# gpsm1b, AGS3, Danio rerio

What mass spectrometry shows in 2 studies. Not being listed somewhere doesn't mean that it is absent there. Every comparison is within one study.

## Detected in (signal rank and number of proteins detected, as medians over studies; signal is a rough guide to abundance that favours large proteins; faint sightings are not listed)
ventricle — no. 3200 of 5000 (1 study)
PAC2 cells — no. 4000 of 6400 (1 study)

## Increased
day 14 (stationary phase) vs day 8 (exponential phase) — zebrafish PAC2 embryonic cell line cultured cells — 1.6× (n=4)
day 28 (late stationary phase) vs day 4 (early exponential phase) — zebrafish PAC2 embryonic cell line cultured cells — 2.4× (n=3)
day 18 (early stationary phase) vs day 7 (mid-exponential phase) — zebrafish PAC2 embryonic cell line cultured cells — 1.8× (n=3)